**Sm-like protein LSM2 (Os08g0154700), Oryza sativa [Q0J7Y5]**

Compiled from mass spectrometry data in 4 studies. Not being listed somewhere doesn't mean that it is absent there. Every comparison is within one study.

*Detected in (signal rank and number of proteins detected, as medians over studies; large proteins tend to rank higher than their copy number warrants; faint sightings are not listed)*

- seed — #2000 of 6000 (1 study)
- seedling — #1700 of 4200 (1 study)
- shoot (Oryza sativa with Rhizoctonia solani) — #2600 of 4300 (1 study)
- shoot — #2700 of 4300 (1 study)
- leaf — #4600 of 9100 (2 studies)

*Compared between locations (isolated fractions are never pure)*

- Oryza sativa; seed vs leaf: 2.9x higher (n=3)